== Protein content of FACS-sorted mossy fiber synaptosomes from mouse hippocampus (rows 1–152 of 2441) ==

Mossy fibers are the axons of dentate gyrus granule cells, and they form large presynaptic boutons on CA3 pyramidal neurons. To isolate these terminals, hippocampal synaptosomes were labelled with an antibody against Nectin3, an adhesion protein concentrated at mossy fiber puncta adherens, and then collected by fluorescence-activated sorting. The aim was a proteome of a single excitatory synapse type.

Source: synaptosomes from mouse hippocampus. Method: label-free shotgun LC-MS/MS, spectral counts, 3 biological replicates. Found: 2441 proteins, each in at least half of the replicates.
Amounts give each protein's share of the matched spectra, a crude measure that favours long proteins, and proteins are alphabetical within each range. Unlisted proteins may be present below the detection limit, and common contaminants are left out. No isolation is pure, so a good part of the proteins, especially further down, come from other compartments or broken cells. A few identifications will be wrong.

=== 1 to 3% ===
{"Symbol": "Sptan1", "Protein id": "P16546", "Protein": "Spectrin alpha chain, non-erythrocytic 1"}

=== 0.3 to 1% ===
{"Gene": "Aco2", "Accession": "Q99KI0", "Name": "Aconitate hydratase, mitochondrial"}
{"Gene": "Actb/Actg1", "Accession": "P60710", "Name": "Actin, cytoplasmic 1"}
{"Gene": "Aldoa", "Accession": "P05064", "Name": "Fructose-bisphosphate aldolase A"}
{"Gene": "Ank2", "Accession": "Q8C8R3", "Name": "Ankyrin-2"}
{"Gene": "Ap2a1", "Accession": "P17426", "Name": "AP-2 complex subunit alpha-1"}
{"Gene": "Ap2b1", "Accession": "Q9DBG3", "Name": "AP-2 complex subunit beta"}
{"Gene": "Atp1a3", "Accession": "Q6PIC6", "Name": "Sodium/potassium-transporting ATPase subunit alpha-3"}
{"Gene": "Atp5f1a", "Accession": "Q03265", "Name": "ATP synthase F(1) complex subunit alpha, mitochondrial"}
{"Gene": "Atp5f1b", "Accession": "P56480", "Name": "ATP synthase F(1) complex catalytic subunit beta, mitochondrial"}
{"Gene": "Atp6v1a", "Accession": "P50516", "Name": "V-type proton ATPase catalytic subunit A"}
{"Gene": "Atp6v1b2", "Accession": "P62814", "Name": "V-type proton ATPase subunit B, brain isoform"}
{"Gene": "Bsn", "Accession": "O88737", "Name": "Protein bassoon"}
{"Gene": "Cadps", "Accession": "Q80TJ1", "Name": "Calcium-dependent secretion activator 1"}
{"Gene": "Camk2a", "Accession": "P11798", "Name": "Calcium/calmodulin-dependent protein kinase type II subunit alpha"}
{"Gene": "Cltc", "Accession": "Q68FD5", "Name": "Clathrin heavy chain 1"}
{"Gene": "Cntn1", "Accession": "P12960", "Name": "Contactin-1"}
{"Gene": "Crmp1", "Accession": "P97427", "Name": "Dihydropyrimidinase-related protein 1"}
{"Gene": "Dnm1", "Accession": "P39053", "Name": "Dynamin-1"}
{"Gene": "Dpysl2", "Accession": "O08553", "Name": "Dihydropyrimidinase-related protein 2"}
{"Gene": "Dpysl3", "Accession": "Q62188", "Name": "Dihydropyrimidinase-related protein 3"}
{"Gene": "Dync1h1", "Accession": "Q9JHU4", "Name": "Cytoplasmic dynein 1 heavy chain 1"}
{"Gene": "Eno1", "Accession": "P17182", "Name": "Alpha-enolase"}
{"Gene": "Gapdh", "Accession": "P16858", "Name": "Glyceraldehyde-3-phosphate dehydrogenase"}
{"Gene": "Glud1", "Accession": "P26443", "Name": "Glutamate dehydrogenase 1, mitochondrial"}
{"Gene": "Gnao1", "Accession": "P18872", "Name": "Guanine nucleotide-binding protein G(o) subunit alpha"}
{"Gene": "Hk1", "Accession": "P17710", "Name": "Hexokinase-1"}
{"Gene": "Hspa8", "Accession": "P63017", "Name": "Heat shock cognate 71 kDa protein"}
{"Gene": "Hspd1", "Accession": "P63038", "Name": "60 kDa heat shock protein, mitochondrial"}
{"Gene": "Myh10", "Accession": "Q61879", "Name": "Myosin-10"}
{"Gene": "Nsf", "Accession": "P46460", "Name": "Vesicle-fusing ATPase"}
{"Gene": "Pkm", "Accession": "P52480", "Name": "Pyruvate kinase PKM"}
{"Gene": "Plec", "Accession": "Q9QXS1", "Name": "Plectin"}
{"Gene": "Slc25a12", "Accession": "Q8BH59", "Name": "Electrogenic aspartate/glutamate antiporter SLC25A12, mitochondrial"}
{"Gene": "Sptbn1", "Accession": "Q62261", "Name": "Spectrin beta chain, non-erythrocytic 1"}
{"Gene": "Stxbp1", "Accession": "O08599", "Name": "Syntaxin-binding protein 1"}
{"Gene": "Syn1", "Accession": "O88935", "Name": "Synapsin-1"}
{"Gene": "Syn2", "Accession": "Q64332", "Name": "Synapsin-2"}
{"Gene": "Syngap1", "Accession": "F6SEU4", "Name": "Ras/Rap GTPase-activating protein SynGAP"}
{"Gene": "Syt1", "Accession": "P46096", "Name": "Synaptotagmin-1"}
{"Gene": "Tuba1b", "Accession": "P05213", "Name": "Tubulin alpha-1B chain"}
{"Gene": "Tubb2a", "Accession": "Q7TMM9", "Name": "Tubulin beta-2A chain"}

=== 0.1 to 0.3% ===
{"Gene": "Aak1", "Accession": "Q3UHJ0", "Description": "AP2-associated protein kinase 1"}
{"Gene": "Abat", "Accession": "P61922", "Description": "4-aminobutyrate aminotransferase, mitochondrial"}
{"Gene": "Acat1", "Accession": "Q8QZT1", "Description": "Acetyl-CoA acetyltransferase, mitochondrial"}
{"Gene": "Actn1", "Accession": "Q7TPR4", "Description": "Alpha-actinin-1"}
{"Gene": "Add1", "Accession": "Q9QYC0", "Description": "Alpha-adducin"}
{"Gene": "Aldh5a1", "Accession": "Q8BWF0", "Description": "Succinate-semialdehyde dehydrogenase, mitochondrial"}
{"Gene": "Aldoc", "Accession": "P05063", "Description": "Fructose-bisphosphate aldolase C"}
{"Gene": "Ap2a2", "Accession": "P17427", "Description": "AP-2 complex subunit alpha-2"}
{"Gene": "Ap2m1", "Accession": "P84091", "Description": "AP-2 complex subunit mu"}
{"Gene": "Atp1a1", "Accession": "Q8VDN2", "Description": "Sodium/potassium-transporting ATPase subunit alpha-1"}
{"Gene": "Atp1a2", "Accession": "Q6PIE5", "Description": "Sodium/potassium-transporting ATPase subunit alpha-2"}
{"Gene": "Atp1b1", "Accession": "P14094", "Description": "Sodium/potassium-transporting ATPase subunit beta-1"}
{"Gene": "Atp2a2", "Accession": "O55143", "Description": "Sarcoplasmic/endoplasmic reticulum calcium ATPase 2"}
{"Gene": "Atp2b2", "Accession": "Q9R0K7", "Description": "Plasma membrane calcium-transporting ATPase 2"}
{"Gene": "Atp6v0a1", "Accession": "Q9Z1G4", "Description": "V-type proton ATPase 116 kDa subunit a 1"}
{"Gene": "Atp6v1h", "Accession": "Q8BVE3", "Description": "V-type proton ATPase subunit H"}
{"Gene": "Basp1", "Accession": "Q91XV3", "Description": "Brain acid soluble protein 1"}
{"Gene": "Camk2b", "Accession": "P28652", "Description": "Calcium/calmodulin-dependent protein kinase type II subunit beta"}
{"Gene": "Camkv", "Accession": "Q3UHL1", "Description": "CaM kinase-like vesicle-associated protein"}
{"Gene": "Cand1", "Accession": "Q6ZQ38", "Description": "Cullin-associated NEDD8-dissociated protein 1"}
{"Gene": "Ckb", "Accession": "Q04447", "Description": "Creatine kinase B-type"}
{"Gene": "Ckmt1", "Accession": "P30275", "Description": "Creatine kinase U-type, mitochondrial"}
{"Gene": "Crym", "Accession": "O54983", "Description": "Ketimine reductase mu-crystallin"}
{"Gene": "Cs", "Accession": "Q9CZU6", "Description": "Citrate synthase, mitochondrial"}
{"Gene": "Ctnna2", "Accession": "Q61301", "Description": "Catenin alpha-2"}
{"Gene": "Ctnnb1", "Accession": "Q02248", "Description": "Catenin beta-1"}
{"Gene": "Cyfip2", "Accession": "Q5SQX6", "Description": "Cytoplasmic FMR1-interacting protein 2"}
{"Gene": "Dlat", "Accession": "Q8BMF4", "Description": "Dihydrolipoyllysine-residue acetyltransferase component of pyruvate dehydrogenase complex, mitochondrial"}
{"Gene": "Dld", "Accession": "O08749", "Description": "Dihydrolipoyl dehydrogenase, mitochondrial"}
{"Gene": "Dlg2", "Accession": "Q91XM9", "Description": "Disks large homolog 2"}
{"Gene": "Dlg4", "Accession": "Q62108", "Description": "Disks large homolog 4"}
{"Gene": "Dmxl2", "Accession": "Q8BPN8", "Description": "DmX-like protein 2"}
{"Gene": "Dnm1l", "Accession": "Q8K1M6", "Description": "Dynamin-1-like protein"}
{"Gene": "Dpp6", "Accession": "Q9Z218", "Description": "A-type potassium channel modulatory protein DPP6"}
{"Gene": "Dpysl4", "Accession": "O35098", "Description": "Dihydropyrimidinase-related protein 4"}
{"Gene": "Dpysl5", "Accession": "Q9EQF6", "Description": "Dihydropyrimidinase-related protein 5"}
{"Gene": "Eno2", "Accession": "P17183", "Description": "Gamma-enolase"}
{"Gene": "Epb41l3", "Accession": "Q9WV92", "Description": "Band 4.1-like protein 3"}
{"Gene": "Fasn", "Accession": "P19096", "Description": "Fatty acid synthase"}
{"Gene": "Fh", "Accession": "P97807", "Description": "Fumarate hydratase, mitochondrial"}
{"Gene": "Gdi1", "Accession": "P50396", "Description": "Rab GDP dissociation inhibitor alpha"}
{"Gene": "Gls", "Accession": "D3Z7P3", "Description": "Glutaminase kidney isoform, mitochondrial"}
{"Gene": "Glul", "Accession": "P15105", "Description": "Glutamine synthetase"}
{"Gene": "Gnb1", "Accession": "P62874", "Description": "Guanine nucleotide-binding protein G(I)/G(S)/G(T) subunit beta-1"}
{"Gene": "Got2", "Accession": "P05202", "Description": "Aspartate aminotransferase, mitochondrial"}
{"Gene": "Gpd2", "Accession": "Q64521", "Description": "Glycerol-3-phosphate dehydrogenase, mitochondrial"}
{"Gene": "Gpi", "Accession": "P06745", "Description": "Glucose-6-phosphate isomerase"}
{"Gene": "Gprin1", "Accession": "Q3UNH4", "Description": "G protein-regulated inducer of neurite outgrowth 1"}
{"Gene": "Gria2", "Accession": "P23819", "Description": "Glutamate receptor 2"}
{"Gene": "Hadha", "Accession": "Q8BMS1", "Description": "Trifunctional enzyme subunit alpha, mitochondrial"}
{"Gene": "Hsp90aa1", "Accession": "P07901", "Description": "Heat shock protein HSP 90-alpha"}
{"Gene": "Hsp90ab1", "Accession": "P11499", "Description": "Heat shock protein HSP 90-beta"}
{"Gene": "Hspa12a", "Accession": "Q8K0U4", "Description": "Heat shock 70 kDa protein 12A"}
{"Gene": "Hspa4", "Accession": "Q61316", "Description": "Heat shock 70 kDa protein 4"}
{"Gene": "Hspa5", "Accession": "P20029", "Description": "Endoplasmic reticulum chaperone BiP"}
{"Gene": "Hspa9", "Accession": "P38647", "Description": "Stress-70 protein, mitochondrial"}
{"Gene": "Idh3a", "Accession": "Q9D6R2", "Description": "Isocitrate dehydrogenase [NAD] subunit alpha, mitochondrial"}
{"Gene": "Immt", "Accession": "Q8CAQ8", "Description": "MICOS complex subunit Mic60"}
{"Gene": "Macf1", "Accession": "Q9QXZ0", "Description": "Microtubule-actin cross-linking factor 1, isoforms 1/2/3/4"}
{"Gene": "Map1a", "Accession": "Q9QYR6", "Description": "Microtubule-associated protein 1A"}
{"Gene": "Map1b", "Accession": "P14873", "Description": "Microtubule-associated protein 1B"}
{"Gene": "Map2", "Accession": "P20357", "Description": "Microtubule-associated protein 2"}
{"Gene": "Map6", "Accession": "Q7TSJ2", "Description": "Microtubule-associated protein 6"}
{"Gene": "Mdh2", "Accession": "P08249", "Description": "Malate dehydrogenase, mitochondrial"}
{"Gene": "Myo5a", "Accession": "Q99104", "Description": "Unconventional myosin-Va"}
{"Gene": "Napb", "Accession": "P28663", "Description": "Beta-soluble NSF attachment protein"}
{"Gene": "Ncam1", "Accession": "P13595", "Description": "Neural cell adhesion molecule 1"}
{"Gene": "Ncdn", "Accession": "Q9Z0E0", "Description": "Neurochondrin"}
{"Gene": "Nckap1", "Accession": "P28660", "Description": "Nck-associated protein 1"}
{"Gene": "Ndufs1", "Accession": "Q91VD9", "Description": "NADH-ubiquinone oxidoreductase 75 kDa subunit, mitochondrial"}
{"Gene": "Ndufv1", "Accession": "Q91YT0", "Description": "NADH dehydrogenase [ubiquinone] flavoprotein 1, mitochondrial"}
{"Gene": "Ogdh", "Accession": "Q60597", "Description": "2-oxoglutarate dehydrogenase complex component E1"}
{"Gene": "Opa1", "Accession": "P58281", "Description": "Dynamin-like GTPase OPA1, mitochondrial"}
{"Gene": "Oxct1", "Accession": "Q9D0K2", "Description": "Succinyl-CoA:3-ketoacid coenzyme A transferase 1, mitochondrial"}
{"Gene": "Oxr1", "Accession": "Q4KMM3", "Description": "Oxidation resistance protein 1"}
{"Gene": "Pc", "Accession": "Q05920", "Description": "Pyruvate carboxylase, mitochondrial"}
{"Gene": "Pclo", "Accession": "Q9QYX7", "Description": "Protein piccolo"}
{"Gene": "Pdhb", "Accession": "Q9D051", "Description": "Pyruvate dehydrogenase E1 component subunit beta, mitochondrial"}
{"Gene": "Pfkm", "Accession": "P47857", "Description": "ATP-dependent 6-phosphofructokinase, muscle type"}
{"Gene": "Pfkp", "Accession": "Q9WUA3", "Description": "ATP-dependent 6-phosphofructokinase, platelet type"}
{"Gene": "Pgk1", "Accession": "P09411", "Description": "Phosphoglycerate kinase 1"}
{"Gene": "Plcb1", "Accession": "Q9Z1B3", "Description": "1-phosphatidylinositol 4,5-bisphosphate phosphodiesterase beta-1"}
{"Gene": "Ppp2r1a", "Accession": "Q76MZ3", "Description": "Serine/threonine-protein phosphatase 2A 65 kDa regulatory subunit A alpha isoform"}
{"Gene": "Ppp3ca", "Accession": "P63328", "Description": "Protein phosphatase 3 catalytic subunit alpha"}
{"Gene": "Prkcg", "Accession": "P63318", "Description": "Protein kinase C gamma type"}
{"Gene": "Pygb", "Accession": "Q8CI94", "Description": "Glycogen phosphorylase, brain form"}
{"Gene": "Rtn4", "Accession": "Q99P72", "Description": "Reticulon-4"}
{"Gene": "Sdha", "Accession": "Q8K2B3", "Description": "Succinate dehydrogenase [ubiquinone] flavoprotein subunit, mitochondrial"}
{"Gene": "Septin7", "Accession": "O55131", "Description": "Septin-7"}
{"Gene": "Slc1a2", "Accession": "P43006", "Description": "Excitatory amino acid transporter 2"}
{"Gene": "Slc1a3", "Accession": "P56564", "Description": "Excitatory amino acid transporter 1"}
{"Gene": "Slc25a4", "Accession": "P48962", "Description": "ADP/ATP translocase 1"}
{"Gene": "Snap25", "Accession": "P60879", "Description": "Synaptosomal-associated protein 25"}
{"Gene": "Snap91", "Accession": "Q61548", "Description": "Clathrin coat assembly protein AP180"}
{"Gene": "Srcin1", "Accession": "Q9QWI6", "Description": "SRC kinase signaling inhibitor 1"}
{"Gene": "Stx1b", "Accession": "P61264", "Description": "Syntaxin-1B"}
{"Gene": "Tkt", "Accession": "P40142", "Description": "Transketolase"}
{"Gene": "Tln2", "Accession": "Q71LX4", "Description": "Talin-2"}
{"Gene": "Tomm70", "Accession": "Q9CZW5", "Description": "Mitochondrial import receptor subunit TOM70"}
{"Gene": "Tuba1a", "Accession": "P68369", "Description": "Tubulin alpha-1A chain"}
{"Gene": "Tubb3", "Accession": "Q9ERD7", "Description": "Tubulin beta-3 chain"}
{"Gene": "Tufm", "Accession": "Q8BFR5", "Description": "Elongation factor Tu, mitochondrial"}
{"Gene": "Uba1", "Accession": "Q02053", "Description": "Ubiquitin-like modifier-activating enzyme 1"}
{"Gene": "Uqcrc1", "Accession": "Q9CZ13", "Description": "Cytochrome b-c1 complex subunit 1, mitochondrial"}
{"Gene": "Uqcrc2", "Accession": "Q9DB77", "Description": "Cytochrome b-c1 complex subunit 2, mitochondrial"}
{"Gene": "Vcp", "Accession": "Q01853", "Description": "Transitional endoplasmic reticulum ATPase"}
{"Gene": "Vdac1", "Accession": "Q60932", "Description": "Non-selective voltage-gated ion channel VDAC1"}
{"Gene": "Wdr7", "Accession": "Q920I9", "Description": "WD repeat-containing protein 7"}
{"Gene": "Ywhae", "Accession": "P62259", "Description": "14-3-3 protein epsilon"}
{"Gene": "Ywhaz", "Accession": "P63101", "Description": "14-3-3 protein zeta/delta"}

Presynaptic machinery is prominent among the most abundant proteins, alongside spectrins and other cytoskeletal proteins: clathrin and AP-2 for vesicle recycling, Stxbp1, Nsf and dynamin-1, synapsins 1 and 2, synaptotagmin-1 and the active-zone scaffold bassoon. Adhesion molecules Cntn1 and Ncam1 also rank highly. Antibody-based sorting enriches labelled terminals but can carry some co-sorted non-synaptic debris.